== Sus scrofa XP_020924205 (guanine nucleotide-binding protein G(i) subunit alpha-2 isoform X1) ==

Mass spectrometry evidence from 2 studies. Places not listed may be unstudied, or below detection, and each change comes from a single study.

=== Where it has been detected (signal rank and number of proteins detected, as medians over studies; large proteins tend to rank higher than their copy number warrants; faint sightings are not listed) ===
adenohypophysis — rank 280 of 2600 (1 study)
liver — rank 690 of 1500 (1 study)

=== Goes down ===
adenohypophysis of 6-month-old pigs | GHR knockout vs wild type | 1.6× (n=4)